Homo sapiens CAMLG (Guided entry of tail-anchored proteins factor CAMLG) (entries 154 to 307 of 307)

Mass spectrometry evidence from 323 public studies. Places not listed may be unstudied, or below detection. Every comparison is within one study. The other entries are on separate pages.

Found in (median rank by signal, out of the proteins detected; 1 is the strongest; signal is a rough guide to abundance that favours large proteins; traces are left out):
* GAMG cells | rank 4500 of 7400 (1 study)
* hTERT RPE-1 cells | rank 4400 of 7100 (1 study)
* dermal fibroblasts | rank 4000 of 5900 (3 studies, 3500 to 4700)
* MDA-MB-231 cells | rank 5100 of 9300 (4 studies, 4300 to 5700)
* PC-3 cells | rank 4600 of 7500 (4 studies, 3200 to 5100)
* umbilical vein endothelial cells | rank 4200 of 6500 (1 study)
* MDA-MB-468 cells | rank 5500 of 11000 (1 study)
* ovarian clear cell carcinoma cells | rank 4100 of 6100 (1 study)
* EA.hy926 cells | rank 4700 of 7900 (2 studies, 4300 to 5000)
* embryonic stem cells | rank 5100 of 9200 (2 studies, 4900 to 5300)
* tumor | rank 4200 of 6200 (1 study)
* AsPC-1 cells | rank 4400 of 6700 (1 study)
* midbrain organoids | rank 4200 of 6300 (1 study)
* N/TERT-1 keratinocytes | rank 4400 of 6900 (1 study)
* Calu-3 cells | rank 4600 of 7400 (2 studies, 4200 to 5000)
* iPSC-derived astrocytes (Homo sapiens with JC polyomavirus) | rank 4700 of 7600 (1 study)
* KM12C cells | rank 4400 of 6800 (1 study)
* Calu-3 cells (Homo sapiens with Severe acute respiratory syndrome coronavirus 2) | rank 4600 of 7400 (3 studies, 4300 to 5200)
* RC-K8 cells | rank 4700 of 7800 (1 study)
* SW620 cells | rank 4800 of 7900 (1 study)
* iPSC-derived cardiomyocytes | rank 4400 of 6500 (3 studies, 3100 to 6200)
* H460 cells | rank 4400 of 6500 (1 study)
* IMR-90 cells | rank 4900 of 8100 (1 study)
* T24 cells | rank 4800 of 7700 (2 studies, 3800 to 5800)
* SU.86.86 cells | rank 4800 of 7900 (1 study)
* MFM223 and MDA-MB-231 cells | rank 4500 of 6900 (1 study)
* MD55A3 cells | rank 4800 of 7700 (1 study)
* leukemic stem/progenitor cells | rank 4800 of 7800 (1 study)
* JJN-3 cells | rank 5000 of 8400 (1 study)
* HepG2 cells | rank 4900 of 7800 (7 studies, 2600 to 6500)
* bone marrow mesenchymal stem cells | rank 4600 of 7100 (1 study)
* LNCaP AI cells | rank 4500 of 6700 (1 study)
* MCF10A cells | rank 4700 of 7300 (4 studies, 3200 to 6200)
* LNCaP cells | rank 4900 of 7800 (2 studies, 4400 to 5400)
* trophectoderm-like cells | rank 5200 of 8600 (1 study)
* 293T cells | rank 4900 of 7600 (1 study)
* ovarian tumor | rank 5300 of 8900 (1 study)
* pancreatic islets | rank 4700 of 6900 (1 study)
* NCI-H1568 cells | rank 4800 of 7200 (1 study)
* SK-MEL-2 cells | rank 4600 of 6600 (1 study)
* mobilized peripheral blood CD34+ cells | rank 5200 of 8300 (1 study)
* 1321N1 cells | rank 5900 of 11000 (1 study)
* renal proximal tubular epithelial cells | rank 4900 of 7500 (1 study)
* Caco-2 cells | rank 4900 of 7400 (1 study)
* KYSE-270 cells | rank 5200 of 8300 (1 study)
* liver sinusoidal endothelial cells | rank 4700 of 6800 (1 study)
* osteosarcoma cells | rank 4800 of 7100 (1 study)
* prostate cancer organoids | rank 4800 of 7100 (1 study)
* placenta barrier model | rank 4800 of 7000 (1 study)
* 293T cells (Homo sapiens with Severe acute respiratory syndrome coronavirus 2) | rank 5000 of 7600 (1 study)
* lung | rank 5400 of 8800 (1 study)
* iPSC-derived retinal pigment epithelium | rank 5000 of 7600 (1 study)
* Caco-2 cells (Homo sapiens with Severe acute respiratory syndrome coronavirus 2) | rank 5000 of 7400 (1 study)
* SUM159PT cells | rank 5000 of 7200 (1 study)
* renal proximal tubular epithelial cells (Homo sapiens with BK polyomavirus) | rank 5100 of 7500 (1 study)
* SNU-C5 cells | rank 5200 of 8000 (1 study)
* PSN1 cells | rank 5600 of 8900 (1 study)
* 1BR3-hTERT cells | rank 5100 of 7400 (1 study)
* SNU-C5 cells (Homo sapiens with Escherichia coli) | rank 5700 of 9100 (1 study)
* SW1463 cells | rank 5500 of 8600 (1 study)
* BLM cells | rank 5300 of 7700 (1 study)
* SEM cells | rank 5500 of 8100 (1 study)
* SK-MEL-147 cells | rank 5500 of 8000 (1 study)
* NCI-H1975 cells | rank 5500 of 7900 (1 study)
* cultured cancer cells | rank 5600 of 8300 (1 study)
* Huh7 cells | rank 5700 of 8200 (3 studies, 3700 to 5800)
* foreskin fibroblasts | rank 5900 of 8800 (1 study)
* LPS141 cells | rank 5700 of 8200 (1 study)
* HaCaT cells | rank 6000 of 9000 (2 studies, 5600 to 6300)

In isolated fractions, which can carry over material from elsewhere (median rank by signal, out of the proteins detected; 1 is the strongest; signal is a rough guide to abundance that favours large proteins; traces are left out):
* MCF-12F cells, mitochondria | rank 170 of 2100 (1 study)
* retina, lysis buffer extract | rank 270 of 4400 (1 study)
* HEK293T cells, REEP5-positive ER membrane vesicles | rank 500 of 3700 (1 study)
* HEK293T cells, SEC61b-positive ER membrane vesicles | rank 440 of 1700 (1 study)
* retina, RIPA buffer extract | rank 900 of 4600 (1 study)
* neuroblastoma xenograft, plasma membrane | rank 920 of 4300 (1 study)
* SHEP21N cells, membranes | rank 960 of 3200 (1 study)
* retinal pigment epithelium, mitochondria-enriched fraction | rank 1200 of 4100 (1 study)
* IMR-5 cells, plasma membrane | rank 1300 of 4500 (1 study)

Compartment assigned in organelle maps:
* endoplasmic reticulum | Flp-In 293 cells, U2OS cells, liver, HEK293 cells, SGBS adipocytes, THP-1 cells, iNeurons, CFBE41o- cells, A549 cells

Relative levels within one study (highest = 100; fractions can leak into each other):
* T47D cells 100, HCC1419 cells 99, MCF7 cells 98, MDA-MB-157 cells 74, down to SUM149PT cells 55
* TT cells 100, COR-L24 cells 93, SU.86.86 cells 61, KYSE-270 cells 49
* Jurkat cells 100, HEK293T cells 77, SK-N-AS cells 67, CAL-33 cells 42
* Panc 10.05 cells 100, AsPC-1 cells 39, MIA PaCa-2 cells 17, SW1990 cells 16, down to HPAC cells 8
* fractions of neural stem cells: nucleus 100, whole 59, cytosol 45
* fractions of HEK293T cells: REEP5-positive ER membrane vesicles 100, microsomes 8, whole 3
* fractions of HEK293T cells: SEC61b-positive ER membrane vesicles 100, microsomes 14, whole 6

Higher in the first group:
* doxycycline-induced EWSR1-FLI1 knockdown vs untreated — human A673 Ewing sarcoma cells with doxycycline-inducible EWSR1-FLI1 shRNA — 1.6x (n=3)
* osteogenic induction for 14 days vs growth medium (day 0), mock control cells — human ASC/TERT1 adipose-derived mesenchymal stem cells carrying an empty vector — 2.7x (n=3)
* cortical organoids (IDMA medium) vs undifferentiated iPSCs — 10-week cortical organoids differentiated from human induced pluripotent stem cells vs human induced pluripotent stem cells (UCLiOO017-A-1 line) — 3.6x (n=3)
* cortical organoids (BrainPhys medium) vs undifferentiated iPSCs — 10-week cortical organoids differentiated from human induced pluripotent stem cells vs human induced pluripotent stem cells (UCLiOO017-A-1 line) — 2.9x (n=3)
* gefitinib-resistant HCC827/GR vs parental HCC827 — human HCC827 lung adenocarcinoma cells — 1.9x (n=3)
* FLAG-UPF3A overexpression vs wild type — human HEK293 cells — quantified only in UPF3A overexpression (n=4)
* MLN4924 vs DMSO in complete medium — human HEK293T cells — 1.6x (n=4)
* Ngn2-induced neurons (18 days) vs hiPSCs — human hiPSC-derived Ngn2-induced neurons vs human hiPSCs — 4.6x (n=2)
* day 8 vs day 0 of neuronal differentiation — H9 human embryonic stem cells differentiating into induced neurons by NGN2 induction — 1.7x (n=2)
* day 10 vs day 0 of neuronal differentiation — H9 human embryonic stem cells differentiating into induced neurons by NGN2 induction — 2.2x (n=2)
* day 12 vs day 0 of neuronal differentiation — H9 human embryonic stem cells differentiating into induced neurons by NGN2 induction — 1.7x (n=2)
* day 7 of neuronal induction vs undifferentiated iPSCs — human iPSC-derived cells carrying doxycycline-inducible NGN2, cultured feeder-free — 2.1x (n=3)
* day 14 of neuronal induction vs undifferentiated iPSCs — human iPSC-derived cells carrying doxycycline-inducible NGN2, cultured feeder-free — 2x (n=3)
* day 7 of neuronal differentiation vs undifferentiated iPSCs — human KOLF2.1J iPSCs differentiated into neurons in culture — 3.7x (n=5)
* day 5 vs day 3 of doxycycline-induced NGN3 differentiation — human NGN3-inducible iPSC-derived neurons (NGN3m line) differentiated in culture — 1.8x (n=3)
* day 4 of differentiation vs day 0 iPSCs — human Ff-I01 iPSCs differentiated into hepatocyte-like cells in 2D culture — 2.2x (n=2)
* day 7 of differentiation vs day 0 iPSCs — human Ff-I01 iPSCs differentiated into hepatocyte-like cells in 2D culture — 2.7x (n=3)
* day 9 of differentiation vs day 0 iPSCs — human Ff-I01 iPSCs differentiated into hepatocyte-like cells in 2D culture — 2.2x (n=3)
* day 11 of differentiation vs day 0 iPSCs — human Ff-I01 iPSCs differentiated into hepatocyte-like cells in 2D culture — 2x (n=3); this study has 3 more such comparisons
* pitavastatin (24 h) vs DMSO, in BRAF-inhibitor resistant cells — human K029A melanoma cells — 1.3x (n=3)
* STARD7 shRNA knockdown vs control shRNA — human MCF7 breast cancer cells — 1.8x (n=3)
* palbociclib (7 days) vs DMSO, serum-free medium for the last 24 h — human MDA-MB-231 breast cancer cells — 1.5x (n=3)
* IFN-γ (48 h) vs no IFN-γ, both with negative control siRNA — human NCI-H1944 lung adenocarcinoma cells — 1.5x (n=3)
* DOT1L inhibitor vs DMSO — human OCI-Ly8 diffuse large B cell lymphoma cells — 1.6x (n=4)
* day 8 vs day 0 of neuronal induction, 2D culture — human ReNcell neural stem cells differentiated into neurons — 2.1x (n=2)
* day 18 vs day 0 of neuronal induction, 2D culture — human ReNcell neural stem cells differentiated into neurons — 2.3x (n=2)
* day 3 vs day 0 of neuronal induction, 3D culture — human ReNcell neural stem cells differentiated into neurons — 1.5x (n=2)
* day 18 vs day 0 of neuronal induction, 3D culture — human ReNcell neural stem cells differentiated into neurons — 1.5x (n=2)
* differentiated vs undifferentiated, wild type — human SH-SY5Y neuroblastoma cells — 1.6x (n=3)
* FB23-2 (8 µM, 24 h) vs DMSO — patient-derived SU-DIPGXIII diffuse midline glioma cells — 1.7x (n=3)
* reconditioning with whole blood vs decellularized — tissue-engineered human veins — 1.5x (n=15)
* aging vs control — human WI-38 fibroblast cells — 2.3x

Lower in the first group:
* Torin vs DMSO — cultured human cells (FamC set) — 1.4x (n=4)
* AIFM1 knockout vs wild type — AIFM1 complex size-exclusion fractions (100-200 kDa) of lysates from human HEK293T cells — 1.6x (n=4)
* MG132 vs DMSO in cysteine-free medium — human HEK293T cells — 1.5x (n=4)
* iPSC 201B7 vs parental dermal fibroblasts — human induced pluripotent stem cells 201B7 vs human dermal fibroblasts HDF1388 in culture — 1.8x (n=3)
* chronic BRAF-inhibitor resistant vs parental, both DMSO-treated — human K029A melanoma cells — 2.5x (n=3)
* enlarged cells vs contact-inhibited cells, both in palbociclib for 6 days — human RPE1 cells arrested in G1 with palbociclib — 1.4x (n=3)

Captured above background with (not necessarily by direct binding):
* TurboID-HMGB2 pull-down vs nuclear-localized TurboID control — streptavidin pull-downs of biotinylated proteins from human A375 melanoma cells expressing TurboID-HMGB2 vs streptavidin pull-downs of biotinylated proteins from human A375 melanoma cells expressing nuclear-localized TurboID — 2x (n=3)
* calnexin-HA pull-down vs untagged-cell pull-down, mock-infected — anti-HA pull-downs of ER-enriched post-mitochondrial fractions from human A549 cells — 4.1x (n=6)
* StcE E447D pull-down vs unenriched lysate — StcE E447D mucin pull-downs from human Capan-2 pancreatic cancer cell lysate vs human Capan-2 pancreatic cancer cell lysate — 18x (n=3)
* TurboID-KCNK3 pull-down vs YFP or empty-vector control — streptavidin pull-downs of biotinylated proteins from human cells expressing TurboID constructs — quantified only in TurboID-KCNK3 (n=4)
* TurboID-CFTR WT pull-down vs non-transfected cells — streptavidin pull-downs of biotinylated proteins from human HEK293 cells — quantified only in TurboID-CFTR WT (n=4)
* GPER1-APEX2 proximity labelling vs APEX2-NES control — streptavidin pull-downs of biotinylated proteins from human HEK293T cells transiently expressing APEX2 fusion proteins — 3.1x (n=3)
* GPER1-APEX2 with estradiol vs APEX2-NES control — streptavidin pull-downs of biotinylated proteins from human HEK293T cells transiently expressing APEX2 fusion proteins — 3.1x (n=3)
* TurboID-TMEM120A vs TurboID-NES — streptavidin pull-downs from ER membrane fractions of human HEK293T cells treated with oleic acid — 30x (n=3)
* IRE1α-TurboID vs V5-TurboID control, both with tunicamycin — streptavidin pull-downs of biotinylated proteins from human HMC-1.2 mast cell leukemia cells expressing IRE1α-TurboID vs streptavidin pull-downs of biotinylated proteins from human HMC-1.2 mast cell leukemia cells expressing V5-TurboID — quantified only in IRE1a TM (n=3)
* HILPDA-TurboID pull-down vs NES-TurboID pull-down — streptavidin pull-downs from human RCC4 clear cell renal carcinoma cells expressing TurboID fusions — quantified only in HILPDA bait (n=2)
* NS2A BioID vs negative control — BioID proximity-labelled proteins from human T-REx HEK293 cells — 27x (n=3)
* NS4A BioID vs negative control — BioID proximity-labelled proteins from human T-REx HEK293 cells — 61x (n=4)
* NS4B BioID vs negative control — BioID proximity-labelled proteins from human T-REx HEK293 cells — 10x (n=4)

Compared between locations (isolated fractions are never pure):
* blood outgrowth endothelial cells vs umbilical vein endothelial cells, both untreated — Homo sapiens — 1.5x higher (n=3)
* membrane/organelle fraction vs cytosol, resting cells — Homo sapiens CD4+ T cells — 3.6x higher (n=3)
* microsomes vs cell lysate — human HEK293T cells expressing cleavable epitope-tagged REEP5 — 2.6x higher (n=3)
* microsomes vs cell lysate — human HEK293T cells expressing cleavable epitope-tagged SEC61b — 2x higher (n=3)
* hepatic stellate cells vs hepatocytes — Homo sapiens — 2.5x higher (n=3)
* nucleus vs whole cell input — human neural stem cells — 1.6x higher (n=4)
* nucleus vs cytosol — human neural stem cells — 2.2x higher (n=4)
* hSYN1::dTomato+ neurons vs SOX2::EGFP+ progenitors at day 40 — Homo sapiens — 1.5x higher (n=3)
* hSYN1::dTomato+ neurons vs SOX2::EGFP+ progenitors at day 60 — Homo sapiens — 1.4x higher (n=3)
* hSYN1::dTomato+ neurons vs SOX2::EGFP+ progenitors at day 90 — Homo sapiens — 1.3x higher (n=3)

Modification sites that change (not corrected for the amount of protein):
* S148 phosphorylation (P49069): z-VAD-FMK added to carfilzomib vs carfilzomib alone — human MM.1S multiple myeloma cells — 2.4x lower (n=3)
* S148 phosphorylation (P49069): vvDD-IL2 vaccinia virus infection vs mock — human PANC-1 pancreatic carcinoma cells — 1.5x higher (n=4)
* S40 phosphorylation (P49069): 10% serum (10 min) vs untreated — human BT-474 cells — 2.6x lower (n=4)
* S40 phosphorylation (P49069): 10% serum (10 min) vs untreated — human cardiac myocytes (HCM) in culture — 2x lower (n=4)
* S40 phosphorylation (P49069): 10% serum (10 min) vs untreated — human DLD-1 cells — 1.9x lower (n=4)
* S40 phosphorylation (P49069): 10% serum (10 min) vs untreated — human ML-1 cells — 2.5x lower (n=4)
* S55 phosphorylation (P49069): 10% serum (10 min) vs untreated — human cardiac myocytes (HCM) in culture — 1.7x higher (n=4)